== BP2865 – Thioesterase domain-containing protein, Bordetella pertussis ==

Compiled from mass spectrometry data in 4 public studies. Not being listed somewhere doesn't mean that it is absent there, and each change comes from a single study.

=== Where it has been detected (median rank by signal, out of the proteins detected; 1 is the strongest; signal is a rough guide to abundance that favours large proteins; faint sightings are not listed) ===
* cultured cells; #760 of 1500 (3 studies, 560 to 770)

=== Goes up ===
* iron-depleted vs iron-replete medium, hfq mutant [Bordetella pertussis Tohama I cultured in Steiner-Scholte medium]: quantified only in hfq mutant iron-depleted (n=4)
* JN1 rplN 5'-UTR mutant vs wild type [Bordetella pertussis Tohama I bacterial cells grown in Stainer-Scholte medium]: 1.7x (n=3)

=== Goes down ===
* hfq deletion vs wild type, both in iron-replete medium [Bordetella pertussis Tohama I cultured in Steiner-Scholte medium]: quantified only in WT iron-replete (n=4)